Title: General transcription factor IIF subunit 2 (Gtf2f2) in Mus musculus

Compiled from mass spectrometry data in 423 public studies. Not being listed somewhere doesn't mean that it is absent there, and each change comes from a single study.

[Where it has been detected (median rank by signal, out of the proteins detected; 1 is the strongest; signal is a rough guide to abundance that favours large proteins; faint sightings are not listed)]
- spermatocytes; rank 640 of 7000 (1 study)
- ML-1 cells; rank 730 of 7000 (1 study)
- E0771 cells; rank 720 of 6000 (1 study)
- mast cells; rank 940 of 6600 (1 study)
- blood progenitor cells; rank 1100 of 8300 (1 study)
- lymph node T cells; rank 1000 of 7000 (1 study)
- T cells; rank 1100 of 6100 (3 studies, 890 to 1500)
- bone marrow inflammatory monocytes; rank 1100 of 6700 (1 study)
- kidney glomerulus; rank 1300 of 8800 (1 study)
- neural retina; rank 1200 of 6200 (2 studies, 1100 to 1200)
- AML cells; rank 1100 of 5600 (1 study)
- liver sinusoidal endothelial cells; rank 1200 of 6500 (1 study)
- activated splenocytes; rank 1100 of 5000 (1 study)
- CD8+ T cells; rank 1200 of 6500 (14 studies, middle half 1000 to 1500)
- spermatogonia; rank 1200 of 5900 (2 studies, 870 to 1400)
- pluripotent stem cells; rank 1300 of 7000 (1 study)
- BV-2 cells; rank 1200 of 6000 (5 studies, 1100 to 1300)
- small cell lung cancer cells; rank 1200 of 5700 (1 study)
- natural killer cells; rank 1100 of 4600 (2 studies, 890 to 1300)
- rod photoreceptors; rank 540 of 1100 (1 study)
- induced regulatory T cells; rank 1000 of 3800 (1 study)
- embryonic cerebral cortex; rank 1300 of 6200 (2 studies, 820 to 1800)
- IMG microglial cells; rank 1500 of 7700 (2 studies, 1300 to 1600)
- femur; rank 1300 of 6200 (1 study)
- CD4+ T cells; rank 1400 of 6600 (8 studies, middle half 1000 to 1500)
- marginal zone B cells; rank 1200 of 4900 (1 study)
- splenic marginal zone B cells; rank 1200 of 4900 (1 study)
- RAW264.7 cells (Mus musculus with Streptococcus suis); rank 920 of 2800 (1 study)
- Ba/F3 cells; rank 1200 of 4900 (3 studies, 1100 to 1900)
- renal proximal tubule cells; rank 790 of 2000 (1 study)
- bone marrow pro/pre-B cells; rank 1100 of 4200 (1 study)
- B16-F10 cells; rank 1500 of 7400 (1 study)
- CGR8 cells; rank 1400 of 6000 (1 study)
- spleen B cells; rank 1400 of 5900 (2 studies)
- Th2 cells; rank 1600 of 7200 (2 studies, 1500 to 1600)
- BMA3.1A7 cells; rank 1400 of 5500 (1 study)
- gastruloids; rank 1300 of 5000 (1 study)
- colon (Mus musculus with Citrobacter rodentium); rank 1300 of 4700 (1 study)
- preCFU-E bone marrow progenitors; rank 1200 of 4400 (1 study)
- spleen T cells; rank 1100 of 3300 (1 study)
- head; rank 1500 of 5800 (1 study)
- cancer-associated fibroblasts; rank 1400 of 5500 (1 study)
- embryonic fibroblasts; rank 1600 of 6400 (21 studies, middle half 1500 to 2300)
- thymus; rank 1700 of 7800 (3 studies, 1600 to 1900)
- preMegE bone marrow progenitors; rank 1300 of 4200 (1 study)
- Hoxb8-FL cells; rank 1000 of 2600 (1 study)
- cytotoxic T cells; rank 1600 of 6600 (5 studies, 980 to 2000)
- MutuDC cells; rank 1600 of 6400 (1 study)
- hematopoietic progenitor cells; rank 1600 of 6600 (1 study)
- pelvis; rank 1600 of 6100 (1 study)
- naive CD8+ T cells; rank 1400 of 4700 (2 studies, 770 to 2000)
- RAW264.7 cells; rank 1500 of 5100 (4 studies, 1200 to 1800)
- forearm bone; rank 1600 of 6400 (1 study)
- intestine; rank 1800 of 7600 (3 studies, 1700 to 3500)
- immortalized macrophages; rank 1500 of 4900 (1 study)
- activated T cells; rank 990 of 2300 (1 study)
- T-cell blasts; rank 1300 of 4100 (1 study)
- neocortex; rank 1500 of 5100 (1 study)
- embryonic stem cells; rank 1500 of 5000 (25 studies, middle half 1200 to 1800)
- embryo; rank 1600 of 5700 (1 study)
- embryo head; rank 1900 of 7400 (1 study)
- spinal cord stem cell cultures; rank 1500 of 4900 (1 study)
- neural progenitor cells; rank 1500 of 4600 (2 studies, 1400 to 1600)
- Hoxb8 progenitor cells; rank 1500 of 4800 (1 study)
- immortalized bone marrow-derived macrophages; rank 1500 of 4400 (5 studies, 1100 to 2100)
- kidney medullary cells; rank 1400 of 4200 (1 study)
- microglia; rank 1800 of 6300 (7 studies, 1400 to 4500)
- AML12 cells; rank 1400 of 4100 (3 studies, 1400 to 2100)
- activated B cells; rank 2000 of 7800 (2 studies, 1500 to 2500)
- MPC3 cells; rank 1200 of 2500 (1 study)
- B cells; rank 1800 of 6000 (3 studies, 810 to 2900)
- blood basophils; rank 1400 of 3700 (1 study)
- hepatocytes; rank 1700 of 5300 (4 studies, 1100 to 3800)
- cortical projection neurons; rank 890 of 1400 (1 study)
- retinal progenitor cells; rank 1600 of 4700 (1 study)
- lineage-negative bone marrow cells; rank 1500 of 4000 (1 study)
- RIL-175 cells; rank 1000 of 1900 (1 study)
- Pfa1 cells; rank 1500 of 4100 (1 study)
- blastocyst; rank 1600 of 4400 (3 studies, 930 to 1700)
- posterior presomitic mesoderm; rank 2100 of 7400 (1 study)
- bone marrow neutrophils; rank 1500 of 4000 (3 studies, 740 to 1800)
- round spermatids; rank 1900 of 6100 (2 studies, 1200 to 2600)
- leukemia stem cells; rank 1900 of 6100 (2 studies, 1500 to 2300)
- spinal cord neural stem cells; rank 1800 of 5400 (1 study)
- somites; rank 2100 of 7500 (1 study)
- neural stem cells; rank 1600 of 4000 (3 studies, 1200 to 2000)
- bone marrow; rank 2000 of 6200 (3 studies, 830 to 4300)
- peritoneal exudate cells; rank 1700 of 4700 (1 study)
- hepatoma cells; rank 2400 of 8600 (1 study)
- podocytes; rank 2200 of 7400 (1 study)
- bone marrow monocytes; rank 1700 of 4100 (1 study)
- neuroblastoma tumor; rank 2300 of 8200 (2 studies, 1900 to 2800)
- anterior presomitic mesoderm; rank 2200 of 7500 (1 study)
- testis; rank 2100 of 6600 (6 studies, 1600 to 3100)
- spleen; rank 2100 of 6600 (11 studies, middle half 1600 to 2300)
- pre-B cells; rank 1400 of 3000 (2 studies, 1300 to 1600)
- N9 microglia; rank 2100 of 6300 (1 study)
- mIMCD-3 cells; rank 1900 of 5100 (2 studies, 1600 to 2100)
- cultured microglia; rank 2200 of 7000 (1 study)
- Hoxb8-derived macrophages; rank 1900 of 5100 (2 studies, 1700 to 2100)
- muscle satellite cells; rank 1400 of 2700 (1 study)
- retina; rank 1800 of 4500 (11 studies, middle half 1300 to 2000)
- pancreatic cancer organoids; rank 1900 of 5100 (1 study)
- tenocytes; rank 2100 of 6200 (1 study)
- Hepa 1-6 cells; rank 2100 of 6100 (2 studies, 1800 to 2400)
- paw skin; rank 2200 of 6900 (2 studies, 2200 to 2300)
- Pfa1 embryonic fibroblasts; rank 1200 of 1900 (1 study)
- LM3 cells; rank 2100 of 5800 (1 study)
- inhibitory forebrain neurons; rank 1700 of 3800 (1 study)
- B16 cells; rank 2100 of 5600 (1 study)
- pericytes; rank 2000 of 5000 (1 study)
- ovary; rank 2300 of 6900 (2 studies, 2100 to 2600)
- Neuro-2a cells; rank 2300 of 6900 (3 studies, 1800 to 2400)
- iKras PDAC cells; rank 2000 of 5100 (1 study)
- J774A.1 cells; rank 2200 of 5900 (1 study)
- C2C12 cells; rank 2200 of 6100 (2 studies, 1900 to 2600)
- CT26 cells; rank 1300 of 2100 (1 study)
- pancreatic cancer cells; rank 2400 of 7100 (1 study)
- Th17 cells; rank 2000 of 4600 (2 studies, 1300 to 2600)
- CLU177 cells; rank 1900 of 4100 (1 study)
- naive CD4+ T cells; rank 1400 of 2300 (2 studies, 950 to 1900)
- NIH-3T3 cells; rank 2200 of 5300 (6 studies, 1400 to 2300)
- bEnd.3 cells; rank 2200 of 5300 (2 studies, 1600 to 2900)
- preosteoclasts; rank 2300 of 5600 (1 study)
- NSC-34 cells; rank 2400 of 6300 (1 study)
- colon epithelial cells; rank 2600 of 6800 (3 studies, 2000 to 3600)
- colon; rank 2700 of 7500 (5 studies, 1600 to 3900)
- mammary tumor cells; rank 1600 of 2800 (2 studies, 1600 to 1700)
- macrophages; rank 2300 of 5500 (2 studies, 2100 to 2600)
- bone marrow-derived macrophages; rank 2500 of 6200 (7 studies, 840 to 3600)
- peritoneal mast cells; rank 2200 of 4700 (1 study)
- osteoclasts; rank 1900 of 3400 (1 study)
- small intestine epithelium; rank 2200 of 4900 (1 study)
- cortical neurons; rank 2500 of 6200 (4 studies, 680 to 2700)
- morula; rank 2100 of 4300 (2 studies, 2000 to 2200)
- mini-oocytes; rank 2500 of 6000 (1 study)
- primary hepatocytes; rank 2300 of 4900 (2 studies, 1500 to 3200)
- lung tumor; rank 2300 of 5000 (2 studies, 2200 to 2500)
- MEF cells; rank 2400 of 5100 (1 study)
- pancreatic epithelial cells; rank 2500 of 5400 (1 study)
- γδT17 cells; rank 2700 of 6100 (1 study)
- sciatic nerve; rank 2600 of 5800 (2 studies, 760 to 4400)
- heart; rank 2500 of 5200 (6 studies, 690 to 4000)
- lung; rank 2800 of 6300 (11 studies, middle half 2000 to 3200)
- blood myeloid cells; rank 2700 of 6000 (1 study)
- pancreatic islets; rank 3000 of 7200 (4 studies, 2100 to 4100)
- MH22a cells; rank 2900 of 6300 (1 study)
- dentate gyrus granule cell layer; rank 2200 of 3700 (1 study)
- LLC cells; rank 2700 of 5500 (1 study)
- intestinal organoids; rank 2700 of 5300 (2 studies, 2400 to 3000)
- brown adipose tissue; rank 2700 of 5300 (2 studies, 1800 to 3500)
- fibroblasts; rank 2900 of 6400 (2 studies, 2500 to 3400)
- skin fibroblasts; rank 2700 of 5400 (1 study)
- skeletal muscle; rank 3000 of 6500 (3 studies, 1600 to 4300)
- glomeruli; rank 3700 of 9700 (1 study)
- colon epithelium (Mus musculus with Citrobacter rodentium); rank 3000 of 6300 (1 study)
- peritoneal macrophages; rank 3200 of 6800 (1 study)
- intestinal crypts; rank 2500 of 4100 (1 study)
- Paneth cells (Mus musculus with Salmonella enterica); rank 2600 of 4600 (1 study)
- cecum; rank 2500 of 4200 (1 study)
- forebrain excitatory neurons; rank 2700 of 4700 (1 study)
- muscle stem cells; rank 3000 of 5900 (2 studies, 2700 to 3400)
- splenic red pulp macrophages; rank 3200 of 6400 (1 study)
- astrocytes; rank 3300 of 6800 (2 studies, 2800 to 3800)
- brain; rank 3400 of 7200 (12 studies, middle half 3200 to 4200)
- forebrain; rank 3500 of 7600 (1 study)
- C2C12 myotubes; rank 3000 of 5300 (2 studies, 2100 to 3800)
- liver; rank 3200 of 6000 (33 studies, middle half 2400 to 3900)
- MIN6 cells; rank 3100 of 5600 (2 studies, 1900 to 4300)
- pancreas; rank 3600 of 7400 (2 studies, 3100 to 4000)
- Paneth cells; rank 2800 of 4600 (1 study)
- spinal cord macrophages; rank 3800 of 8400 (1 study)
- reprogrammed hepatocytes; rank 2600 of 3800 (1 study)
- glomerular endothelial cells; rank 2700 of 4000 (1 study)
- Hoxb8-derived neutrophils; rank 2700 of 3900 (1 study)
- aorta; rank 3000 of 4800 (1 study)
- diaphragm; rank 3400 of 6100 (1 study)
- cortical neurons (Mus musculus with West Nile virus); rank 3100 of 4800 (1 study)
- primary myoblasts; rank 3400 of 6000 (1 study)
- midbrain; rank 3200 of 5100 (1 study)
- ileum; rank 3500 of 6100 (1 study)
- hippocampus; rank 3600 of 6600 (10 studies, middle half 3000 to 3900)
- kidney; rank 3700 of 6800 (9 studies, middle half 2800 to 4800)
- cerebral cortex; rank 3700 of 6800 (7 studies, 1100 to 4900)
- brain endothelial cells; rank 3800 of 7200 (1 study)
- lung adenocarcinoma cells; rank 3400 of 5500 (1 study)
- distal colon; rank 3500 of 6000 (1 study)
- gonadal white adipocytes; rank 4000 of 7600 (1 study)
- cerebellum; rank 3700 of 6700 (4 studies, 2900 to 4900)
- left ventricle; rank 3200 of 4900 (1 study)
- lung fibroblasts; rank 3800 of 7100 (1 study)
- cortex; rank 3800 of 6700 (1 study)
- cortical astrocytes; rank 3800 of 6500 (1 study)
- stomach; rank 4200 of 8000 (2 studies, 3200 to 5200)
- calvaria; rank 3200 of 4600 (1 study)
- small intestine; rank 3900 of 6900 (1 study)
- late 2-cell embryo; rank 3400 of 5200 (2 studies, 3400 to 3500)
- proximal colon; rank 3700 of 5900 (1 study)
- dorsal root ganglion; rank 4500 of 8800 (2 studies, 4100 to 5000)
- striatum; rank 4100 of 7200 (4 studies, 3000 to 4900)
- hippocampal neurons; rank 4200 of 7300 (2 studies, 4000 to 4500)
- epididymal white adipose tissue; rank 3700 of 5500 (2 studies, 3300 to 4100)
- glomerulus; rank 4300 of 7400 (2 studies, 3800 to 4800)
- kidney tubules; rank 3800 of 5600 (1 study)
- prefrontal cortex; rank 4200 of 6400 (1 study)
- thalamus; rank 5000 of 8800 (1 study)
- hypothalamus; rank 4400 of 6700 (2 studies, 4100 to 4700)
- large intestine; rank 4600 of 7300 (1 study)
- cardiac outflow tract; rank 4300 of 6200 (1 study)
- intestinal epithelial cells; rank 4800 of 7300 (1 study)
- primary neurons; rank 5800 of 9200 (1 study)

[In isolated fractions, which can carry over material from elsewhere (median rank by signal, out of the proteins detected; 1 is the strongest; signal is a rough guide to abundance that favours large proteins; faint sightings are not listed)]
- embryonic stem cells, mitotic chromosomes; rank 340 of 3100 (1 study)
- embryonic stem cells, chromatin; rank 600 of 3500 (3 studies, 580 to 660)
- embryonic stem cells, nuclear extract; rank 770 of 3800 (1 study)
- epiblast stem cells, chromatin; rank 880 of 4000 (1 study)
- early differentiated embryonic stem cells, chromatin; rank 940 of 4200 (1 study)
- retina outer nuclear layer, outer nuclear layer; rank 860 of 3200 (1 study)
- stem cells, chromatin; rank 1100 of 4300 (1 study)
- brain microvessels, microvascular fragments; rank 1600 of 9100 (1 study)
- embryonic stem cells, nucleus; rank 1300 of 5400 (2 studies, 1200 to 1300)
- bone marrow, cytoplasm; rank 1600 of 7300 (1 study)
- C2C12 cells, cytoplasm; rank 1600 of 6900 (1 study)
- mesothelial cells, cytosol; rank 1200 of 4200 (1 study)

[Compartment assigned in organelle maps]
- nucleus; kidney, liver

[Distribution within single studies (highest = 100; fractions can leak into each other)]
- thymus 100, spleen 63, lung 34
- blastocyst 100, morula 75, 8-cell embryo 56, 4-cell embryo 34, down to late 1-cell embryo 11
- BV-2 cells 100, microglia 71, cultured microglia 34
- paw skin 100, dorsal root ganglion 45, dorsal spinal cord 26, sciatic nerve 15
- fractions of neural stem cells: cytosol 100, whole 65, nucleus 37

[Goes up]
- 8-cell embryo vs 4-cell embryo — mouse oocytes and preimplantation embryos — 1.6× (n=3)
- anti-IgM + anti-CD40 (40 h) vs naive — B cells purified from lymph nodes of adult C57BL/6 mice — 1.5× (n=3)
- anti-IgM + anti-CD40 + IL-4 (40 h) vs naive — B cells purified from lymph nodes of adult C57BL/6 mice — 1.5× (n=3)
- blastocyst vs full-grown oocyte — blastocysts from C57BL/6J female x PWK/PhJ male mice, cultured in vitro from 8-cell embryos vs full-grown oocytes of C57BL/6J female mice — quantified only in Blastocyst (n=2)
- Candida albicans infection (5 days) vs PBS injection — flow-sorted bone marrow neutrophils of adult mice — 1.6× (n=3)
- medium from Atg7 knockout adipocytes vs medium from wild type adipocytes, both on high-fat diet — medium conditioned for 24 h by gonadal white adipose tissue adipocytes from high-fat-diet-fed mice — 1.6× (n=4)
- LPS (6 h) vs untreated, in MARCKS knockout cells — immortalized mouse macrophages with CRISPR MARCKS knockout — 1.6× (n=3)
- LPS (24 h) vs untreated, in MARCKS knockout cells — immortalized mouse macrophages with CRISPR MARCKS knockout — 1.5× (n=3)
- late 2-cell embryo vs late 1-cell embryo — mouse oocytes and preimplantation embryos — 2.2× (n=3)
- hepatocyte-specific Atg7 knockout vs control — cytoplasmic fraction of livers from 3-month-old C57BL/6 mice — 2.4×
- 4F mini-oocytes (day 21) vs in vivo fully grown oocytes — oocyte-like cells (mini-oocytes) induced in culture from mouse embryonic stem cells vs fully grown oocytes collected from ovaries of mice — 3.3× (n=3)
- 8F mini-oocytes (day 21) vs in vivo fully grown oocytes — oocyte-like cells (mini-oocytes) induced in culture from mouse embryonic stem cells vs fully grown oocytes collected from ovaries of mice — 3.9× (n=3)
- valinomycin vs vehicle — mouse NIH-3T3 fibroblasts — 3.6× (n=3)
- Pkp2 conditional knockout vs control — right ventricle of mice — 1.6× (n=5)

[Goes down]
- CYLD-deficient vs wild-type, day 3 of reprogramming — mouse embryonic fibroblasts and early iPSC colonies during reprogramming with Yamanaka factors — 1.7× (n=3)
- CYLD-deficient vs wild-type, day 4 of reprogramming — mouse embryonic fibroblasts and early iPSC colonies during reprogramming with Yamanaka factors — 1.7× (n=3)
- day 4 neutrophils vs day 0 progenitors, control cells — neutrophils differentiated from mouse Hoxb8 cells for 4 days vs mouse Hoxb8 cell-derived progenitors, before differentiation — 2.5× (n=3)
- high-fat diet-induced obesity vs chow-fed control — inguinal white adipose tissue of adult male C57BL/6J mice — 2.2× (n=5)
- differentiated enterocyte-like state (Wnt inhibition with IWP-2) vs crypt-like state (Wnt stimulation with CHIR99021) — mini-gut organoids grown from mouse Lgr5+ intestinal stem cells in Matrigel — 1.6× (n=3)
- differentiated (Wnt inhibition, IWP-2) vs crypt-like (Wnt stimulation, CHIR99021) — mini-gut organoids grown in Matrigel from mouse Lgr5+ intestinal stem cells — 1.6× (n=3)
- 4 weeks vs 1 week of age — kidney of C57BL/6J mice — 1.7× (n=10)
- postnatal day 5 vs day 2 — oocytes isolated from mouse ovaries — 2× (n=6)
- beta-cell Vps41 knockout vs floxed control — pancreatic islets of female mice — 1.7× (n=3)
- rd10 retinal degeneration vs wild type — retinas of young adult C57BL/6J mice raised in the dark until P28 then in cyclic light — 1.8× (n=6)

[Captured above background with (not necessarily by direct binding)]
- MECP2 BioID pull-down vs luciferase BioID control — BioID streptavidin pull-downs from cultured mouse cortical neurons — 2.1× (n=3)
- EdU pulse vs DMSO control, harvested immediately — streptavidin pull-downs of EdU-labelled DNA-bound proteins from murine polyomavirus-infected C57 mouse embryonic fibroblasts — 7.7× (n=5)
- flow-sorted mitotic chromosomes vs mitotic lysate pellet — mitotic lysate pellet of metaphase-arrested mouse E14Tg2a embryonic stem cells — 4.8× (n=3)
- wild-type Morc3-3xFLAG rescue pull-down vs untagged control pull-down — anti-FLAG pull-downs from crosslinked chromatin of mouse embryonic stem cells — quantified only in Morc3 wt rescue (n=3)
- anti-RNAPII pull-down vs IgG control, DMSO-treated cells — immunoprecipitates from mouse DPY30-mAID embryonic stem cells — 38× (n=3)
- anti-RNAPII pull-down vs IgG control, auxin-treated cells (8 h) — immunoprecipitates from mouse DPY30-mAID embryonic stem cells — 40× (n=3)
- MCM2-TurboID pull-down vs control — streptavidin pull-downs of biotinylated proteins from S-phase synchronized mouse NIH3T3 cells — quantified only in MCM2 (n=2)
- POLE3-TurboID pull-down vs control — streptavidin pull-downs of biotinylated proteins from S-phase synchronized mouse NIH3T3 cells — quantified only in POLE3 (n=2)
- POLE4-TurboID pull-down vs control — streptavidin pull-downs of biotinylated proteins from S-phase synchronized mouse NIH3T3 cells — quantified only in POLE4 (n=2)

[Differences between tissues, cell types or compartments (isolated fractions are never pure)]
- dorsal spinal cord vs dorsal root ganglia — Mus musculus — 1.7× lower (n=6)
- left atrium vs left ventricle — heart tissue of mice — 2.9× lower (n=3)
- nucleus vs whole cell input — mouse neural stem cells — 1.7× lower (n=4)
- nucleus vs cytosol — mouse neural stem cells — 2.6× lower (n=4)
- outer nuclear layer vs photoreceptor segments, in control mice — Mus musculus — 4.1× higher (n=6)
- exosomes vs parental cell lysate — Mus musculus T-cell blasts — 5.8× lower (n=3)

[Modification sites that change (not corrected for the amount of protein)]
- S248 phosphorylation (Q8R0A0): JAK2 V617F vs wild-type JAK2, both untreated — mouse Ba/F3 pro-B cells expressing JAK2 — 4.6× lower (n=4)
- Y196 phosphotyrosine (Q8R0A0): Fgfr2 lacking exon 18 vs full-length Fgfr2 — mouse NMuMG mammary epithelial cells stably expressing the indicated construct — 1.7× higher (n=3)